## Sus scrofa TSFM (Elongation factor Ts, mitochondrial) [A0A5G2QFS9]

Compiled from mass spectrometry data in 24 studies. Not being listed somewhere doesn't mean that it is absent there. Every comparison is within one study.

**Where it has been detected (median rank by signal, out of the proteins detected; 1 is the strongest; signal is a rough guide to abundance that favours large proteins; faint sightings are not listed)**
• pancreatic ductal organoids	rank 1100 of 8300 (1 study)
• heart	rank 640 of 2400 (1 study)
• sperm	rank 610 of 1700 (1 study)
• kidney	rank 900 of 3300 (1 study)
• cerebral cortex	rank 1100 of 4600 (1 study)
• liver	rank 1300 of 5600 (1 study)
• duodenum	rank 1000 of 3500 (1 study)
• heart left ventricle	rank 870 of 2400 (2 studies, 540 to 1200)
• caudate nucleus	rank 1300 of 5100 (1 study)
• sperm	rank 770 of 1500 (2 studies, 620 to 910)
• right atrium	rank 1400 of 5200 (1 study)
• right ventricle	rank 1400 of 5000 (1 study)
• anterior pituitary cells	rank 1700 of 6400 (1 study)
• left ventricle	rank 1500 of 5000 (1 study)
• left atrium	rank 1500 of 5200 (1 study)
• heart	rank 790 of 1400 (1 study)
• distal colon	rank 1200 of 3200 (1 study)
• longissimus dorsi muscle	rank 1600 of 5100 (1 study)
• skeletal muscle	rank 1400 of 3000 (1 study)
• peripheral blood mononuclear cells	rank 1500 of 2800 (1 study)
• pancreas	rank 2400 of 6500 (2 studies)
• cecum	rank 1800 of 3500 (1 study)
• proximal colon	rank 1800 of 3500 (1 study)
• stomach fundus	rank 1500 of 2400 (1 study)
• artery	rank 1500 of 2100 (1 study)
• granulosa cells	rank 1800 of 3100 (1 study)
• lung	rank 2400 of 4600 (1 study)
• lung	rank 2900 of 6100 (1 study)
• pituitary gland	rank 3100 of 6400 (1 study)
• jejunum	rank 2400 of 3500 (1 study)